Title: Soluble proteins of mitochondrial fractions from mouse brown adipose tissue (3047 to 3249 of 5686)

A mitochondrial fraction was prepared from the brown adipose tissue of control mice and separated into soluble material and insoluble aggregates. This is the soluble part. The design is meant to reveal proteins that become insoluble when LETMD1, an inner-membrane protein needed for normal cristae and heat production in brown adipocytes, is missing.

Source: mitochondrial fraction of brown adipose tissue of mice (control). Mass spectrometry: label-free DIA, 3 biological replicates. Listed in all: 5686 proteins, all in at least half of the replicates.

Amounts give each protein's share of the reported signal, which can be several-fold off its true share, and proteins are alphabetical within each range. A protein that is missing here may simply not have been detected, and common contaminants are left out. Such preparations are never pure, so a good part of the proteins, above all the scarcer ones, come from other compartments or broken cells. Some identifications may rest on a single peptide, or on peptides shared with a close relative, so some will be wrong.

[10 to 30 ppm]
Abcc4 – ATP-binding cassette sub-family C member 4 [E9Q236]; annotated in: basolateral cell membrane and apical cell membrane
Abracl – Costars family protein ABRACL [Q4KML4]
Actbl2 – Beta-actin-like protein 2 [Q8BFZ3]; annotated in: cytoplasm and cytoskeleton
Adck5 – Uncharacterized aarF domain-containing protein kinase 5 [Q80V03]; annotated in: membrane
Afdn – Afadin [E9Q852]
Afg2a – ATPase family gene 2 protein homolog A [Q3UMC0]; annotated in: cytoplasm and mitochondrion
Ago3 – Protein argonaute-3 [Q8CJF9]; annotated in: cytoplasm and p-body
Aldh1l2 – Mitochondrial 10-formyltetrahydrofolate dehydrogenase [Q8K009]; annotated in: mitochondrion
Alox5ap – Arachidonate 5-lipoxygenase-activating protein [A0A0J9YUC8]
Angel2 – Protein angel homolog 2 [Q8K1C0]
Anks1a – Ankyrin repeat and SAM domain-containing protein 1A [P59672]; annotated in: cytoplasm and cell projection
Appl1 – DCC-interacting protein 13-alpha [Q8K3H0]; annotated in: early endosome membrane and nucleus
Arhgef40 – Rho guanine nucleotide exchange factor 40 [Q3UPH7]; annotated in: cytoplasm
Arl1 – ADP-ribosylation factor-like protein 1 [P61211]; annotated in: Golgi and membrane
Atpsckmt – ATP synthase subunit C lysine N-methyltransferase [Q9D1Z3]; annotated in: mitochondrion
Axl – Tyrosine-protein kinase receptor UFO [Q00993]; annotated in: cell membrane
B4galt1 – Beta-1,4-galactosyltransferase 1 [P15535]; annotated in: Golgi and cell membrane
B4gat1 – Beta-1,4-glucuronyltransferase 1 [Q8BWP8]; annotated in: Golgi
Bag1 – BAG family molecular chaperone regulator 1 [Q60739]; annotated in: nucleus and cytoplasm
Basp1 – Brain acid soluble protein 1 [Q91XV3]; annotated in: cell membrane and cell projection
Bloc1s5 – Biogenesis of lysosome-related organelles complex 1 subunit 5 [Q8R015]
Bpgm – Bisphosphoglycerate mutase [P15327]
C2cd2 – C2 domain-containing protein 2 [E9Q3C1]; annotated in: membrane
Carmil1 – F-actin-uncapping protein LRRC16A [Q6EDY6]; annotated in: cytoplasm and cytoskeleton
Cc2d1a – Coiled-coil and C2 domain-containing protein 1A [Q8K1A6]; annotated in: cytoplasm and nucleus
Cdk16 – Cyclin-dependent kinase 16 [Q04735]; annotated in: cytoplasm and cytoplasmic vesicle
Ceacam1 – Cell adhesion molecule CEACAM1 [P31809]; annotated in: cell membrane and lateral cell membrane
Ces1b – Carboxylic ester hydrolase [D3Z5G7]
Cfl2 – Cofilin-2 [P45591]; annotated in: nucleus and cytoplasm
Cgrrf1 – Cell growth regulator with RING finger domain protein 1 [Q8BMJ7]; annotated in: nucleus and endoplasmic reticulum
Cnot1 – CCR4-NOT transcription complex subunit 1 [Q6ZQ08]; annotated in: cytoplasm and p-body
Col6a1 – Collagen alpha-1(VI) chain [Q04857]; annotated in: secreted and extracellular space
Cops3 – COP9 signalosome complex subunit 3 [O88543]; annotated in: cytoplasm and nucleus
Cops4 – COP9 signalosome complex subunit 4 [O88544]; annotated in: cytoplasm and nucleus
Cox14 – Cytochrome c oxidase assembly protein COX14 [Q8BH51]; annotated in: mitochondrion
Crocc – Rootletin [Q8CJ40]; annotated in: cytoplasm and cytoskeleton
Csnk1g3 – Casein kinase I isoform gamma-3 [Q8C4X2]; annotated in: cytoplasm
Csnk2b – Casein kinase II subunit beta [P67871]; annotated in: nucleus
Ctps2 – CTP synthase 2 [P70303]
Ctsl – Procathepsin L [P06797]; annotated in: lysosome and apical cell membrane
Cyp20a1 – Cytochrome P450 20A1 [Q8BKE6]; annotated in: membrane
Cyth4 – Cytohesin-4 [Q80YW0]; annotated in: cell membrane
Dagla – Diacylglycerol lipase-alpha [Q6WQJ1]; annotated in: cell membrane and cell projection
Dbh – Dopamine beta-hydroxylase [Q64237]; annotated in: cytoplasmic vesicle and secretory vesicle lumen
Ddah1 – N(G),N(G)-dimethylarginine dimethylaminohydrolase 1 [Q9CWS0]
Dock10 – Dedicator of cytokinesis protein 10 [Q8BZN6]; annotated in: nucleus and cytoplasm
Dynlt3 – Dynein light chain Tctex-type 3 [P56387]; annotated in: nucleus and cytoplasm
Eif2b3 – Eukaryotic translation initiation factor 2B, subunit 3 [B1AUN2]
Elp3 – Elongator complex protein 3 [Q9CZX0]; annotated in: cytoplasm and nucleus
Eml2 – Echinoderm microtubule-associated protein-like 2 [Q7TNG5]; annotated in: cytoplasm and cytoskeleton
Epn2 – Epsin-2 [Q8CHU3]; annotated in: cytoplasm
Etfbkmt – Electron transfer flavoprotein beta subunit lysine methyltransferase [Q80ZM3]; annotated in: cytoplasm and mitochondrion
Exoc6 – Exocyst complex component [A0A5F8MPW8]
Exoc7 – Exocyst complex component 7 [O35250]; annotated in: cytoplasm and cytosol
Fam20b – Glycosaminoglycan xylosylkinase [Q8VCS3]; annotated in: Golgi
Farp1 – FERM, ARHGEF and pleckstrin domain-containing protein 1 [F8VPU2]; annotated in: cell membrane and synapse
Fbln5 – Fibulin-5 [Q9WVH9]; annotated in: secreted and extracellular space
Fhit – Bis(5'-adenosyl)-triphosphatase [O89106]; annotated in: cytoplasm and nucleus
Fkbp10 – Peptidyl-prolyl cis-trans isomerase FKBP10 [Q61576]; annotated in: endoplasmic reticulum
Fmo2 – Dimethylaniline monooxygenase [N-oxide-forming] 2 [Q8K2I3]; annotated in: microsome membrane and endoplasmic reticulum
Gapvd1 – GTPase-activating protein and VPS9 domain-containing protein 1 [Q6PAR5]; annotated in: membrane and endosome
Gart – Trifunctional purine biosynthetic protein adenosine-3 [Q64737]
Gatd1 – Glutamine amidotransferase-like class 1 domain-containing protein 1 [Q8BFQ8]; annotated in: secreted and early endosome
Gbf1 – Golgi-specific brefeldin A-resistance guanine nucleotide exchange factor 1 [Q6DFZ1]; annotated in: Golgi and endoplasmic reticulum
Gdap2 – Ganglioside-induced differentiation-associated protein 2 [Q9DBL2]
Get1 – Guided entry of tail-anchored proteins factor 1 [Q8K0D7]; annotated in: endoplasmic reticulum
Gls – Glutaminase kidney isoform, mitochondrial [D3Z7P3]; annotated in: mitochondrion and cytoplasm
Gm20547 – C3/C5 convertase [B8JJN0]
Gm2a – Ganglioside GM2 activator [Q60648]; annotated in: lysosome
Gm45837 – Phosphodiesterase [F7D3W5]
Gmppb – Mannose-1-phosphate guanylyltransferase catalytic subunit beta [Q8BTZ7]; annotated in: cytoplasm
Gorasp1 – Golgi reassembly-stacking protein 1 [Q91X51]; annotated in: Golgi
Gpc4 – Glypican-4 [P51655]; annotated in: cell membrane and secreted
Gpr107 – Protein GPR107 [Q8BUV8]; annotated in: cell membrane and Golgi
Grpel2 – GrpE protein homolog 2, mitochondrial [O88396]; annotated in: mitochondrion
Gtpbp1 – GTP-binding protein 1 [O08582]; annotated in: cytoplasm
Hacd3 – Very-long-chain (3R)-3-hydroxyacyl-CoA dehydratase 3 [Q8K2C9]; annotated in: endoplasmic reticulum
Hkdc1 – Hexokinase HKDC1 [Q91W97]; annotated in: cytoplasm and mitochondrion
Hyal1 – Hyaluronidase-1 [Q91ZJ9]; annotated in: secreted and lysosome
Icam1 – Intercellular adhesion molecule 1 [P13597]; annotated in: membrane
Inppl1 – Phosphatidylinositol 3,4,5-trisphosphate 5-phosphatase 2 [Q6P549]; annotated in: cytoplasm and cytosol
Itga6 – Integrin alpha-6 [Q61739]; annotated in: cell membrane
Itgb2 – Integrin beta-2 [P11835]; annotated in: cell membrane and membrane raft
Jup – Junction plakoglobin [Q02257]; annotated in: cell junction and adherens junction
Kif2a – Kinesin-like protein KIF2A [P28740]; annotated in: cytoplasm and cytoskeleton
Klc1 – Kinesin light chain [A0A5F8MPZ2]
L3hypdh – Trans-L-3-hydroxyproline dehydratase [Q9CXA2]
Lars1 – Leucine--tRNA ligase, cytoplasmic [Q8BMJ2]; annotated in: cytoplasm
Lire1 – LINE-1 retrotransposable element ORF1 protein [P11260]; annotated in: nucleus and nucleolus
Llgl1 – Lethal(2) giant larvae protein homolog 1 [Q80Y17]; annotated in: early endosome membrane and Golgi
Lrsam1 – E3 ubiquitin-protein ligase LRSAM1 [Q80ZI6]; annotated in: cytoplasm
Luc7l – Putative RNA-binding protein Luc7-like 1 [Q9CYI4]
Macroh2a1 – Core histone macro-H2A.1 [Q9QZQ8]; annotated in: nucleus and chromosome
Magt1 – Dolichyl-diphosphooligosaccharide--protein glycosyltransferase subunit MAGT1 [Q9CQY5]; annotated in: cell membrane and endoplasmic reticulum
Map1lc3a – Microtubule-associated protein 1 light chain 3 alpha [Q91VR7]; annotated in: endomembrane system and cytoplasmic vesicle
Metap2 – Methionine aminopeptidase 2 [O08663]; annotated in: cytoplasm
Mief1 – Mitochondrial dynamics protein MID51 [Q8BGV8]; annotated in: mitochondrion
Mief2 – Mitochondrial dynamics protein MID49 [Q5NCS9]; annotated in: mitochondrion
Mlst8 – Target of rapamycin complex subunit LST8 [Q9DCJ1]; annotated in: lysosome and cytoplasm
Mob4 – MOB-like protein phocein [Q6PEB6]; annotated in: cytoplasm and perinuclear region
Msmo1 – Methylsterol monooxygenase 1 [Q9CRA4]; annotated in: endoplasmic reticulum
Mterf3 – Transcription termination factor 3, mitochondrial [Q8R3J4]; annotated in: mitochondrion
Mtmr10 – Myotubularin-related protein 10 [Q7TPM9]
Myo1d – Unconventional myosin-Id [Q5SYD0]; annotated in: cytoplasm and perikaryon
Naa20 – N-alpha-acetyltransferase 20 [P61600]; annotated in: cytoplasm and nucleus
Naa25 – N-alpha-acetyltransferase 25, NatB auxiliary subunit [Q8BWZ3]; annotated in: cytoplasm
Naa30 – N-alpha-acetyltransferase 30 [Q8CES0]; annotated in: cytoplasm and nucleus
Naaa – N-acylethanolamine-hydrolyzing acid amidase [Q9D7V9]; annotated in: lysosome and membrane
Nars2 – Asparaginyl-tRNA synthetase [Q8BGV0]; annotated in: mitochondrion
Ncam1 – Neural cell adhesion molecule 1 [P13595]; annotated in: cell membrane
Necap1 – Adaptin ear-binding coat-associated protein 1 [Q9CR95]; annotated in: cytoplasmic vesicle and clathrin-coated vesicle membrane
Nek9 – Serine/threonine-protein kinase Nek9 [Q8K1R7]; annotated in: cytoplasm and nucleus
Nid2 – Nidogen-2 [O88322]; annotated in: secreted and extracellular space
Nipsnap3b – Protein NipSnap homolog 3B [Q9CQE1]; annotated in: cytoplasm and cytosol
Nme6 – Nucleoside diphosphate kinase 6 [O88425]
Nmnat1 – Nicotinamide/nicotinic acid mononucleotide adenylyltransferase 1 [Q9EPA7]; annotated in: nucleus and cytoplasm
Nubp2 – Cytosolic Fe-S cluster assembly factor NUBP2 [Q9R061]; annotated in: nucleus and cytoplasm
Nucb2 – Nucleobindin-2 [P81117]; annotated in: cytoplasm and perikaryon
Nup107 – Nuclear pore complex protein Nup107 [Q8BH74]; annotated in: nucleus and nuclear pore complex
Nup54 – Nuclear pore complex protein Nup54 [Q8BTS4]; annotated in: nucleus and nuclear pore complex
Nup93 – Nuclear pore complex protein Nup93 [Q8BJ71]; annotated in: nucleus and nuclear pore complex
Ovca2 – Esterase OVCA2 [Q9D7E3]
Pak2 – Serine/threonine-protein kinase PAK 2 [Q8CIN4]; annotated in: cytoplasm and nucleus
Parp16 – Protein mono-ADP-ribosyltransferase PARP16 [Q7TMM8]; annotated in: endoplasmic reticulum
Pdxk – Pyridoxal kinase [Q8K183]; annotated in: cytoplasm and cytosol
Pfn1 – Profilin-1 [P62962]; annotated in: cytoplasm and cytoskeleton
Phaf1 – Phagosome assembly factor 1 [Q922R1]; annotated in: cytoplasm and preautophagosomal structure
Piezo1 – Piezo-type mechanosensitive ion channel component 1 [E2JF22]; annotated in: endoplasmic reticulum and cell membrane
Pik3r1 – Phosphatidylinositol 3-kinase regulatory subunit alpha [P26450]
Pitpna – Phosphatidylinositol transfer protein alpha isoform [P53810]; annotated in: cytoplasm and nucleus
Pitpnm2 – Membrane-associated phosphatidylinositol transfer protein 2 [Q6ZPQ6]; annotated in: endomembrane system and cytoplasm
Pla2g6 – 85/88 kDa calcium-independent phospholipase A2 [P97819]; annotated in: cytoplasm and cell membrane
Plcb1 – 1-phosphatidylinositol 4,5-bisphosphate phosphodiesterase beta-1 [Q9Z1B3]; annotated in: nucleus and cytoplasm
Plec – Plectin [Q9QXS1]; annotated in: cytoplasm and cytoskeleton
Plin5 – Perilipin-5 [Q8BVZ1]; annotated in: lipid droplet and cytoplasm
Pofut2 – GDP-fucose protein O-fucosyltransferase 2 [Q8VHI3]; annotated in: endoplasmic reticulum and Golgi
Ppm1b – Protein phosphatase 1B [P36993]; annotated in: cytoplasm and cytosol
Ppm1k – Protein phosphatase Mn(2+)-dependent 1K [Q8BXN7]; annotated in: mitochondrion
Prkag2 – 5'-AMP-activated protein kinase subunit gamma-2 [Q91WG5]
Prpf31 – U4/U6 small nuclear ribonucleoprotein Prp31 [Q8CCF0]; annotated in: nucleus and cajal body
Psen1 – Presenilin-1 [P49769]; annotated in: endoplasmic reticulum and Golgi
Psmd3 – 26S proteasome non-ATPase regulatory subunit 3 [P14685]
Psph – Phosphoserine phosphatase [Q99LS3]; annotated in: cytoplasm and cytosol
Ptp4a1 – Protein tyrosine phosphatase type IVA 1 [Q63739]; annotated in: cell membrane and early endosome
Ptprm – Receptor-type tyrosine-protein phosphatase mu [P28828]; annotated in: cell membrane
Pusl1 – tRNA pseudouridine synthase-like 1 [A2ADA5]
Rab33b – Ras-related protein Rab-33B [O35963]; annotated in: Golgi and preautophagosomal structure membrane
Rabgap1 – Rab GTPase-activating protein 1 [A2AWA9]; annotated in: cytoplasm and cytosol
Rcc1 – Regulator of chromosome condensation [Q8VE37]; annotated in: nucleus and chromosome
Rcn1 – Reticulocalbin-1 [Q05186]; annotated in: endoplasmic reticulum
Rnpep – Aminopeptidase B [Q8VCT3]; annotated in: secreted
Rpia – Ribose-5-phosphate isomerase [P47968]
Rpusd4 – Pseudouridylate synthase RPUSD4, mitochondrial [Q9CWX4]; annotated in: mitochondrion and nucleus
Sardh – Sarcosine dehydrogenase, mitochondrial [Q99LB7]; annotated in: mitochondrion
Scamp1 – Secretory carrier-associated membrane protein 1 [Q8K021]; annotated in: Golgi and recycling endosome membrane
Scara5 – Scavenger receptor class A member 5 [Q8K299]; annotated in: cell membrane
Sh3bgrl – Adapter Sh3bgrl [Q9JJU8]; annotated in: cytoplasm and cytosol
Slc25a15 – Mitochondrial ornithine transporter 1 [Q9WVD5]; annotated in: mitochondrion
Slc25a40 – Mitochondrial glutathione transporter SLC25A40 [Q8BGP6]; annotated in: mitochondrion
Slc2a3 – Solute carrier family 2, facilitated glucose transporter member 3 [P32037]; annotated in: cell membrane and perikaryon
Slc2a8 – Solute carrier family 2, facilitated glucose transporter member 8 [Q9JIF3]; annotated in: cell membrane and cytoplasmic vesicle membrane
Slc33a1 – Acetyl-coenzyme A transporter 1 [Q99J27]; annotated in: endoplasmic reticulum
Slc38a7 – Sodium-coupled neutral amino acid transporter 7 [Q8BWH0]; annotated in: lysosome and cell projection
Slc66a3 – Solute carrier family 66 member 3 [Q8C6U2]; annotated in: membrane
Smoc1 – SPARC-related modular calcium-binding protein 1 [A0A0R4J1E4]
Snrnp70 – U1 small nuclear ribonucleoprotein 70 kDa [Q62376]; annotated in: nucleus and nucleoplasm
Sntb1 – Beta-1-syntrophin [Q99L88]; annotated in: cell membrane and sarcolemma
Snx12 – Sorting nexin-12 [Q3TGS7]
Sord – Sorbitol dehydrogenase [Q64442]; annotated in: mitochondrion and cell projection
Spart – Spartin [Q8R1X6]; annotated in: cytoplasm and midbody
Spryd7 – SPRY domain-containing protein 7 [Q3TFQ1]
Sqstm1 – Sequestosome-1 [Q64337]; annotated in: cytoplasmic vesicle and autophagosome
Srebf1 – Sterol regulatory element-binding protein 1 [Q9WTN3]; annotated in: endoplasmic reticulum and Golgi
Stx18 – Syntaxin-18 [Q8VDS8]; annotated in: endoplasmic reticulum and Golgi
Sun2 – SUN domain-containing protein 2 [Q8BJS4]; annotated in: nucleus and endosome membrane
Synpo2 – Synaptopodin-2 [D3YVV9]
Sypl2 – Synaptophysin-like protein 2 [O89104]; annotated in: membrane
Tada2b – Transcriptional adaptor 2B [D3YW26]
Tbcc – Tubulin-specific chaperone C [Q8VCN9]; annotated in: cytoplasm
Tcerg1 – Transcription elongation regulator 1 [Q8CGF7]; annotated in: nucleus
Tcf25 – Ribosome quality control complex subunit TCF25 [Q8R3L2]; annotated in: nucleus and cytoplasm
Tfcp2 – Alpha-globin transcription factor CP2 [Q9ERA0]; annotated in: nucleus
Tmem259 – Membralin [Q8CIV2]; annotated in: endoplasmic reticulum
Tmem9b – Transmembrane protein 9B [Q9JJR8]; annotated in: lysosome and early endosome membrane
Tmod3 – Tropomodulin-3 [Q9JHJ0]; annotated in: cytoplasm and cytoskeleton
Tnk2 – Activated CDC42 kinase 1 [O54967]; annotated in: cell membrane and nucleus
Tnni2 – Troponin I, fast skeletal muscle [P13412]
Tns2 – Tensin-2 [A0A2R8VHQ0]
Tnxb – Tenascin XB [A0A5F8MPH8]
Tpp2 – Tripeptidyl-peptidase 2 [Q64514]; annotated in: cytoplasm and nucleus
Tprg1l – Tumor protein p63-regulated gene 1-like protein [Q9DBS2]; annotated in: cytoplasmic vesicle and secretory vesicle
Trex1 – Three-prime repair exonuclease 1 [Q91XB0]; annotated in: nucleus and cytoplasm
Triap1 – TP53-regulated inhibitor of apoptosis 1 [Q9D8Z2]; annotated in: mitochondrion
Ube3b – Ubiquitin-protein ligase E3B [Q9ES34]; annotated in: postsynaptic density
Ubqln1 – Ubiquilin-1 [Q8R317]; annotated in: nucleus and cytoplasm
Ubtd1 – Ubiquitin domain-containing protein 1 [Q91WB7]
Usp9x – Ubiquitin carboxyl-terminal hydrolase 9X [P70398]; annotated in: cytoplasm and cytosol
Vps28 – Vacuolar protein sorting-associated protein 28 homolog [Q9D1C8]; annotated in: cell membrane and late endosome membrane
Vps37c – Vacuolar protein sorting-associated protein 37C [Q8R105]; annotated in: late endosome membrane
Washc5 – WASH complex subunit 5 [Q8C2E7]; annotated in: cytoplasm and cytosol
Wbp2 – WW domain-binding protein 2 [P97765]; annotated in: cytoplasm and nucleus
Wdr20 – WD repeat-containing protein 20 [A0A0A6YXV5]
Zzef1 – Zinc finger ZZ-type and EF-hand domain-containing protein 1 [Q5SSH7]